# Homo sapiens Lateral signaling target protein 2 homolog (ZFYVE28) [Q9HCC9]

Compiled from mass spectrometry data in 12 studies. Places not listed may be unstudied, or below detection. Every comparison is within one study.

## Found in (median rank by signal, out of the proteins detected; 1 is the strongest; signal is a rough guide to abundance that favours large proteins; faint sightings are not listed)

cholangiocytes: #200 of 7500 (1 study)
LM2 cells: #4300 of 7400 (1 study)
PSN1 cells: #5800 of 8900 (1 study)
MDA-MB-231 cells: #6100 of 9500 (2 studies, 5900 to 6400)

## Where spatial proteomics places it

cytosol: NCI-H727 cells

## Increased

cultured human cells; FBL knockdown vs scrambled control, 96 h: 1.3× (n=3)

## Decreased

human PANC-1 pancreatic cancer cells; RMC-7977 (168 h) vs DMSO: 1.6× (n=3)

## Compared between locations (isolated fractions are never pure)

Homo sapiens CD4+ T cells; nucleus vs cytosol, resting cells: 2.7× lower (n=3)
Homo sapiens CD4+ T cells; membrane/organelle fraction vs cytosol, resting cells: 2× lower (n=3)

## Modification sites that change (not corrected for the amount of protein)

S334 phosphorylation (Q9HCC9): human RPE-1 retinal pigment epithelial cells; DYRK1A(WT)-SFB overexpression vs parental: 1.3× lower (n=4)
S392 phosphorylation (Q9HCC9): human HEK293 cells; 14H SGK inhibitor vs DMSO, both with IGF1: 1.6× higher (n=3)
S392 phosphorylation (Q9HCC9): human RPE-1 retinal pigment epithelial cells; DYRK1A(WT)-SFB overexpression vs parental: 1.6× lower (n=4)
S392 phosphorylation (Q9HCC9): human RPE-1 retinal pigment epithelial cells; kinase-dead DYRK1A(K188R)-SFB vs wild-type DYRK1A-SFB overexpression: 1.5× higher (n=4)
S670 phosphorylation (Q9HCC9): human ML-1 cells; 10% serum (10 min) vs untreated: 2× higher (n=4)